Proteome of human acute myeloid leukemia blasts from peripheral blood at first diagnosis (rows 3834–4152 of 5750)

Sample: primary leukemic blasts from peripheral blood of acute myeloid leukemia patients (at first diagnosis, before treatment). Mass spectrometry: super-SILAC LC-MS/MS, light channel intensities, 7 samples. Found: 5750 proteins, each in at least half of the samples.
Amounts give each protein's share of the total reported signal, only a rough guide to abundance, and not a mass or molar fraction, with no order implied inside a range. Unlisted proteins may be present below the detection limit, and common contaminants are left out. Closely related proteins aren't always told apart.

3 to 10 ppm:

| gene name | protein |
| --- | --- |
| ABCC3 | ATP-binding cassette sub-family C member 3 |
| ABCD1 | ATP-binding cassette sub-family D member 1 |
| ABR | Active breakpoint cluster region-related protein |
| ACP2 | Lysosomal acid phosphatase |
| ADARB1 | Double-stranded RNA-specific editase 1 |
| ADGRE2 | Adhesion G protein-coupled receptor E2 |
| AFG2A | ATPase family gene 2 protein homolog A |
| AGPAT3 | 1-acyl-sn-glycerol-3-phosphate acyltransferase gamma |
| AKAP17A | A-kinase anchor protein 17A |
| AKT2 | RAC-beta serine/threonine-protein kinase |
| ALDH1A1 | Aldehyde dehydrogenase 1A1 |
| ALDH1L2 | Mitochondrial 10-formyltetrahydrofolate dehydrogenase |
| ALG8 | Dolichyl pyrophosphate Glc1Man9GlcNAc2 alpha-1,3-glucosyltransferase |
| AMPD3 | AMP deaminase 3 |
| ANAPC7 | Anaphase-promoting complex subunit 7 |
| ANKLE2 | Ankyrin repeat and LEM domain-containing protein 2 |
| ANKRD13A | Ankyrin repeat domain-containing protein 13A |
| ANKRD27 | Ankyrin repeat domain-containing protein 27 |
| ANTXR2 | Anthrax toxin receptor 2 |
| ARHGAP21 | Rho GTPase-activating protein 21 |
| ARL3 | ADP-ribosylation factor-like protein 3 |
| ARMC6 | Armadillo repeat-containing protein 6 |
| ARMH3 | Armadillo-like helical domain-containing protein 3 |
| ASNS | Asparagine synthetase [glutamine-hydrolyzing] |
| ATF7IP | Activating transcription factor 7-interacting protein 1 |
| ATG4B | Cysteine protease ATG4B |
| ATP1B1 | Sodium/potassium-transporting ATPase subunit beta-1 |
| ATXN3 | Ataxin-3 |
| BAZ2A | Bromodomain adjacent to zinc finger domain protein 2A |
| BCL7C | B-cell CLL/lymphoma 7 protein family member C |
| BCR | Breakpoint cluster region protein |
| BDH2 | Dehydrogenase/reductase SDR family member 6 |
| BIRC6 | Dual E2 ubiquitin-conjugating enzyme/E3 ubiquitin-protein ligase BIRC6 |
| BNIP1 | Vesicle transport protein SEC20 |
| BPHL | Serine hydrolase BPHL |
| BRD1 | Bromodomain-containing protein 1 |
| BRD7 | Bromodomain-containing protein 7 |
| BRMS1 | Breast cancer metastasis-suppressor 1 |
| C19orf53 | Leydig cell tumor 10 kDa protein homolog |
| C1orf174 | UPF0688 protein C1orf174 |
| CARD8 | Caspase recruitment domain-containing protein 8 |
| CASP4 | Caspase-4 |
| CCDC43 | Coiled-coil domain-containing protein 43 |
| CCDC51 | Mitochondrial potassium channel |
| CCNL1 | Cyclin-L1 |
| CD151 | CD151 antigen |
| CD37 | Leukocyte antigen CD37 |
| CD82 | CD82 antigen |
| CDK19 | Cyclin-dependent kinase 19 |
| CEBPB | CCAAT/enhancer-binding protein beta |
| CIB1 | Calcium and integrin-binding protein 1 |
| CIZ1 | Cip1-interacting zinc finger protein |
| CLASP1 | CLIP-associating protein 1 |
| CLIP1 | CAP-Gly domain-containing linker protein 1 |
| CLK3 | Dual specificity protein kinase CLK3 |
| CLN5 | Bis(monoacylglycero)phosphate synthase CLN5 |
| CLUH | Clustered mitochondria protein homolog |
| CMBL | Carboxymethylenebutenolidase homolog |
| CNST | Consortin |
| COA7 | Cytochrome c oxidase assembly factor 7 |
| COCH | Cochlin |
| COMMD1 | COMM domain-containing protein 1 |
| COMMD6 | COMM domain-containing protein 6 |
| COQ3 | Ubiquinone biosynthesis O-methyltransferase, mitochondrial |
| COX11 | Cytochrome c oxidase assembly protein COX11, mitochondrial |
| CRACR2A | EF-hand calcium-binding domain-containing protein 4B |
| CRIP1 | Cysteine-rich protein 1 |
| CRK | Adapter molecule crk |
| CT45A9/CT45A8/CT45A2/… | Cancer/testis antigen family 45 member A9 |
| CYFIP2 | Cytoplasmic FMR1-interacting protein 2 |
| DAG1 | Dystroglycan 1 |
| DAPK1 | Death-associated protein kinase 1 |
| DDX20 | Probable ATP-dependent RNA helicase DDX20 |
| DDX3Y | ATP-dependent RNA helicase DDX3Y |
| DEGS1 | Sphingolipid delta(4)-desaturase DES1 |
| DERPC | Decreased expression in renal and prostate cancer protein |
| DHX40 | Probable ATP-dependent RNA helicase DHX40 |
| DNAJB6 | DnaJ homolog subfamily B member 6 |
| DNMT3A | DNA (cytosine-5)-methyltransferase 3A |
| DNTTIP1 | Deoxynucleotidyltransferase terminal-interacting protein 1 |
| DOK1 | Docking protein 1 |
| DROSHA | Ribonuclease 3 |
| DSN1 | Kinetochore-associated protein DSN1 homolog |
| DUSP11 | RNA/RNP complex-1-interacting phosphatase |
| EHBP1L1 | EH domain-binding protein 1-like protein 1 |
| EHD4 | EH domain-containing protein 4 |
| EIF4EBP1 | Eukaryotic translation initiation factor 4E-binding protein 1 |
| ELOA | Elongin-A |
| ELP2 | Elongator complex protein 2 |
| EMC10 | ER membrane protein complex subunit 10 |
| EML4 | Echinoderm microtubule-associated protein-like 4 |
| EPM2AIP1 | EPM2A-interacting protein 1 |
| ESF1 | ESF1 homolog |
| EXOC6 | Exocyst complex component 6 |
| FADS1 | Acyl-CoA (8-3)-desaturase |
| FAR1 | Fatty acyl-CoA reductase 1 |
| FBXL20 | F-box/LRR-repeat protein 20 |
| FCGRT | IgG receptor FcRn large subunit p51 |
| FKBP11 | Peptidyl-prolyl cis-trans isomerase FKBP11 |
| FUCA2 | Plasma alpha-L-fucosidase |
| FYN | Tyrosine-protein kinase Fyn |
| GAB3 | GRB2-associated-binding protein 3 |
| GABARAPL2 | Gamma-aminobutyric acid receptor-associated protein-like 2 |
| GABPB1 | GA-binding protein subunit beta-1 |
| GATM | Glycine amidinotransferase, mitochondrial |
| GDAP2 | Ganglioside-induced differentiation-associated protein 2 |
| GET4 | Golgi to ER traffic protein 4 homolog |
| GIMAP4 | GTPase IMAP family member 4 |
| GLTP | Glycolipid transfer protein |
| GNG10/DNAJC25 | Guanine nucleotide-binding protein G(I)/G(S)/G(O) subunit gamma-10 |
| GNG2 | Guanine nucleotide-binding protein G(I)/G(S)/G(O) subunit gamma-2 |
| GNL1 | Guanine nucleotide-binding protein-like 1 |
| GOLT1B | Vesicle transport protein GOT1B |
| GPAT3 | Glycerol-3-phosphate acyltransferase 3 |
| GPATCH8 | G patch domain-containing protein 8 |
| GPR89A/GPR89B | Golgi pH regulator A |
| GUK1 | Guanylate kinase |
| HK3 | Hexokinase-3 |
| HOMER3 | Homer protein homolog 3 |
| HS2ST1 | Heparan sulfate 2-O-sulfotransferase 1 |
| HSPA13 | Heat shock 70 kDa protein 13 |
| INTS12 | Integrator complex subunit 12 |
| IRF5 | Interferon regulatory factor 5 |
| IRGQ | Immunity-related GTPase family Q protein |
| ITGA2 | Integrin alpha-2 |
| ITSN2 | Intersectin-2 |
| JAK1 | Tyrosine-protein kinase JAK1 |
| JMJD6 | Bifunctional arginine demethylase and lysyl-hydroxylase JMJD6 |
| KDM3A | Lysine-specific demethylase 3A |
| KDM4B | Lysine-specific demethylase 4B |
| KRAS | GTPase KRas |
| LGALSL | Galectin-related protein |
| LPCAT4 | Lysophospholipid acyltransferase LPCAT4 |
| LRRC8D | Volume-regulated anion channel subunit LRRC8D |
| LXN | Latexin |
| MAGED2 | Melanoma-associated antigen D2 |
| MAN1A2 | Mannosyl-oligosaccharide 1,2-alpha-mannosidase IB |
| MEAK7 | MTOR-associated protein MEAK7 |
| MED21 | Mediator of RNA polymerase II transcription subunit 21 |
| MED8 | Mediator of RNA polymerase II transcription subunit 8 |
| MEN1 | Menin |
| MFAP4 | Microfibril-associated glycoprotein 4 |
| MGAT1 | Alpha-1,3-mannosyl-glycoprotein 2-beta-N-acetylglucosaminyltransferase |
| MGMT | Methylated-DNA--protein-cysteine methyltransferase |
| MICU1 | Calcium uptake protein 1, mitochondrial |
| MKRN2 | E3 ubiquitin-protein ligase makorin-2 |
| MLLT1 | Protein ENL |
| MNAT1 | CDK-activating kinase assembly factor MAT1 |
| MORC2 | ATPase MORC2 |
| MOSPD2 | Motile sperm domain-containing protein 2 |
| MRM3 | rRNA methyltransferase 3, mitochondrial |
| MRPL18 | Large ribosomal subunit protein uL18m |
| MRPL20 | Large ribosomal subunit protein bL20m |
| MRPL27 | Large ribosomal subunit protein bL27m |
| MRPL48 | Large ribosomal subunit protein mL48 |
| MRPL53 | Large ribosomal subunit protein mL53 |
| MRPS14 | Small ribosomal subunit protein uS14m |
| MRPS26 | Small ribosomal subunit protein mS26 |
| MSL1 | Male-specific lethal 1 homolog |
| MTF2 | Metal-response element-binding transcription factor 2 |
| MTHFS | 5-formyltetrahydrofolate cyclo-ligase |
| MYO1E | Unconventional myosin-Ie |
| MZT2B/MZT2A | Mitotic-spindle organizing protein 2B |
| NAA25 | N-alpha-acetyltransferase 25, NatB auxiliary subunit |
| NCAM1 | Neural cell adhesion molecule 1 |
| NCBP2 | Nuclear cap-binding protein subunit 2 |
| NCK1 | SH2/SH3 adapter protein NCK1 |
| NDUFAF3 | NADH dehydrogenase [ubiquinone] 1 alpha subcomplex assembly factor 3 |
| NEXN | Nexilin |
| NF1 | Neurofibromin |
| NFATC2 | Nuclear factor of activated T-cells, cytoplasmic 2 |
| NHSL2 | NHS-like protein 2 |
| NIBAN2 | Protein Niban 2 |
| NISCH | Nischarin |
| NLE1 | Notchless protein homolog 1 |
| NRDE2 | Nuclear exosome regulator NRDE2 |
| NRGN | Neurogranin |
| NRM | Nurim |
| NSA2 | Ribosome biogenesis protein NSA2 homolog |
| NSD3 | Histone-lysine N-methyltransferase NSD3 |
| NSL1 | Kinetochore-associated protein NSL1 homolog |
| NSMCE3 | Non-structural maintenance of chromosomes element 3 homolog |
| NT5DC1 | 5'-nucleotidase domain-containing protein 1 |
| NUDT2 | Bis(5'-nucleosyl)-tetraphosphatase [asymmetrical] |
| OFD1 | Centriole and centriolar satellite protein OFD1 |
| OS9 | Protein OS-9 |
| OSBPL5 | Oxysterol-binding protein-related protein 5 |
| OSBPL9 | Oxysterol-binding protein-related protein 9 |
| OTUD4 | OTU domain-containing protein 4 |
| PARP4 | Protein mono-ADP-ribosyltransferase PARP4 |
| PATL1 | Protein PAT1 homolog 1 |
| PCNT | Pericentrin |
| PDPK1/PDPK2P | 3-phosphoinositide-dependent protein kinase 1 |
| PEX19 | Peroxisomal biogenesis factor 19 |
| PHRF1 | PHD and RING finger domain-containing protein 1 |
| PIEZO1 | Piezo-type mechanosensitive ion channel component 1 |
| PIGN | GPI ethanolamine phosphate transferase 1 |
| PIP4K2C | Phosphatidylinositol 5-phosphate 4-kinase type-2 gamma |
| PLSCR1 | Phospholipid scramblase 1 |
| POLR3B | DNA-directed RNA polymerase III subunit RPC2 |
| POLR3C | DNA-directed RNA polymerase III subunit RPC3 |
| POLR3D | DNA-directed RNA polymerase III subunit RPC4 |
| POLR3H | DNA-directed RNA polymerase III subunit RPC8 |
| POM121C | Nuclear envelope pore membrane protein POM 121C |
| PPP1R2/PPP1R2B | Protein phosphatase inhibitor 2 |
| PPP1R9B | Neurabin-2 |
| PRC1 | Protein regulator of cytokinesis 1 |
| PRIM1 | DNA primase small subunit |
| PRIM2 | DNA primase large subunit |
| PRKACA | cAMP-dependent protein kinase catalytic subunit alpha |
| PRKCA | Protein kinase C alpha type |
| PTPN9 | Tyrosine-protein phosphatase non-receptor type 9 |
| PTPRE | Receptor-type tyrosine-protein phosphatase epsilon |
| PUM2 | Pumilio homolog 2 |
| QNG1 | Queuosine 5'-phosphate N-glycosylase/hydrolase |
| RAB24 | Ras-related protein Rab-24 |
| RAB2B | Ras-related protein Rab-2B |
| RAB7B | Ras-related protein Rab-7b |
| RABGAP1 | Rab GTPase-activating protein 1 |
| RABGGTA | Geranylgeranyl transferase type-2 subunit alpha |
| RAMAC | RNA guanine-N7 methyltransferase activating subunit |
| RARS2 | Probable arginine--tRNA ligase, mitochondrial |
| RBM15B | Putative RNA-binding protein 15B |
| RBMS1 | RNA-binding motif, single-stranded-interacting protein 1 |
| RETSAT | All-trans-retinol 13,14-reductase |
| REXO4 | RNA exonuclease 4 |
| RFX5 | DNA-binding protein RFX5 |
| RHEB | GTP-binding protein Rheb |
| RILPL2 | RILP-like protein 2 |
| RIMOC1 | RAB7A-interacting MON1-CCZ1 complex subunit 1 |
| RNGTT | mRNA-capping enzyme |
| RPF1 | Ribosome production factor 1 |
| RPL22L1 | Ribosomal protein eL22-like |
| RPUSD2 | Pseudouridylate synthase RPUSD2 |
| RTN2 | Reticulon-2 |
| RXRB | Retinoic acid receptor RXR-beta |
| S100P | Protein S100-P |
| SAP130 | Histone deacetylase complex subunit SAP130 |
| SAP30 | Histone deacetylase complex subunit SAP30 |
| SCML2 | Sex comb on midleg-like protein 2 |
| SDSL | Serine dehydratase-like |
| SEC24A | Protein transport protein Sec24A |
| SELENOT | Thioredoxin reductase-like selenoprotein T |
| SELL | L-selectin |
| SENP3 | Sentrin-specific protease 3 |
| SH3GLB2 | Endophilin-B2 |
| SIAE | Sialate O-acetylesterase |
| SIL1 | Nucleotide exchange factor SIL1 |
| SLC12A9 | Solute carrier family 12 member 9 |
| SLC25A32 | Solute carrier family 25 member 32 |
| SLC27A3 | Long-chain fatty acid transport protein 3 |
| SMG8 | Nonsense-mediated mRNA decay factor SMG8 |
| SMIM20 | Small integral membrane protein 20 |
| SOAT1 | Sterol O-acyltransferase 1 |
| SP110 | Sp110 nuclear body protein |
| SPECC1 | Cytospin-B |
| SPG7 | Mitochondrial inner membrane m-AAA protease component paraplegin |
| SPN | Leukosialin |
| SPR | Sepiapterin reductase |
| SPTBN5 | Spectrin beta chain, non-erythrocytic 5 |
| SRCAP | Helicase SRCAP |
| SRSF4 | Serine/arginine-rich splicing factor 4 |
| STAT2 | Signal transducer and activator of transcription 2 |
| STX10 | Syntaxin-10 |
| SYAP1 | Synapse-associated protein 1 |
| TADA3 | Transcriptional adapter 3 |
| TAF1 | Transcription initiation factor TFIID subunit 1 |
| TARBP1 | tRNA (guanosine(18)-2'-O)-methyltransferase TARBP1 |
| TATDN1 | Deoxyribonuclease TATDN1 |
| TBC1D24 | TBC1 domain family member 24 |
| TFB2M | Dimethyladenosine transferase 2, mitochondrial |
| THAP11 | THAP domain-containing protein 11 |
| THOC7 | THO complex subunit 7 |
| TIMM17B | Mitochondrial import inner membrane translocase subunit Tim17-B |
| TIMM8B | Mitochondrial import inner membrane translocase subunit Tim8 B |
| TLE4 | Transducin-like enhancer protein 4 |
| TMEM147 | BOS complex subunit TMEM147 |
| TMEM65 | Transmembrane protein 65 |
| TMPPE | Transmembrane protein with metallophosphoesterase domain |
| TNIK | TRAF2 and NCK-interacting protein kinase |
| TOMM20 | Mitochondrial import receptor subunit TOM20 homolog |
| TOR1AIP2 | Torsin-1A-interacting protein 2 |
| TRAPPC8 | Trafficking protein particle complex subunit 8 |
| TREML1 | Trem-like transcript 1 protein |
| TRIM16/TRIM16L | Tripartite motif-containing protein 16 |
| TRIM56 | E3 ubiquitin-protein ligase TRIM56 |
| TRIP4 | Activating signal cointegrator 1 |
| TTC19 | Tetratricopeptide repeat protein 19, mitochondrial |
| TTR | Transthyretin |
| UBAC2 | Ubiquitin-associated domain-containing protein 2 |
| UBAP2 | Ubiquitin-associated protein 2 |
| UBE2A | Ubiquitin-conjugating enzyme E2 A |
| UBFD1 | Ubiquitin domain-containing protein UBFD1 |
| UBL4A | Ubiquitin-like protein 4A |
| UBR7 | Putative E3 ubiquitin-protein ligase UBR7 |
| UCK2 | Uridine-cytidine kinase 2 |
| UGDH | UDP-glucose 6-dehydrogenase |
| URI1 | Unconventional prefoldin RPB5 interactor 1 |
| USF2 | Upstream stimulatory factor 2 |
| USP3 | Ubiquitin carboxyl-terminal hydrolase 3 |
| VAV3 | Guanine nucleotide exchange factor VAV3 |
| VPS13A | Intermembrane lipid transfer protein VPS13A |
| VPS51 | Vacuolar protein sorting-associated protein 51 homolog |
| VPS8 | Vacuolar protein sorting-associated protein 8 homolog |
| WDHD1 | WD repeat and HMG-box DNA-binding protein 1 |
| WDR48 | WD repeat-containing protein 48 |
| WDR6 | tRNA (34-2'-O)-methyltransferase regulator WDR6 |
| WWP2 | NEDD4-like E3 ubiquitin-protein ligase WWP2 |
| XPNPEP3 | Xaa-Pro aminopeptidase 3 |
| XPO4 | Exportin-4 |
| XRN1 | 5'-3' exoribonuclease 1 |
| ZCCHC3 | Zinc finger CCHC domain-containing protein 3 |
| ZFPL1 | Zinc finger protein-like 1 |
| ZNF148 | Zinc finger protein 148 |
| ZNF346 | Zinc finger protein 346 |
| ZNF598 | E3 ubiquitin-protein ligase ZNF598 |
| ZNF609 | Zinc finger protein 609 |
| ZNF655 | Zinc finger protein 655 |
| ZNF687 | Zinc finger protein 687 |